Title: Rattus norvegicus Glb1l2 (Beta-galactosidase)

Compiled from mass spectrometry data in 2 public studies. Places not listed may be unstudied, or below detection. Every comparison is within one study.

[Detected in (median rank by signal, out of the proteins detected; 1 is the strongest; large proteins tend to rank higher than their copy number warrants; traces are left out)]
- INS-1E cells | rank 3600 of 10000 (1 study)
- kidney tubules | rank 3000 of 5900 (1 study)

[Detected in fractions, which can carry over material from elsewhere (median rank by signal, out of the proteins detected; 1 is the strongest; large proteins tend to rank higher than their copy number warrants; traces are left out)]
- INS-1E cells, membranes | rank 2000 of 9300 (1 study)

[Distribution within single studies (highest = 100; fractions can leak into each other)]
- fractions of INS-1E cells: membranes 100, whole 42, nucleus 38, cytoplasm 3

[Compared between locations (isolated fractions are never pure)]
- cytoplasm vs total lysate, in Rattus norvegicus INS-1E cells: 21× lower (n=3)
- membrane fraction vs total lysate, in Rattus norvegicus INS-1E cells: 1.8× higher (n=3)
- tubules vs glomeruli, after ex vivo perifusion, in Rattus norvegicus: 3.5× higher (n=3)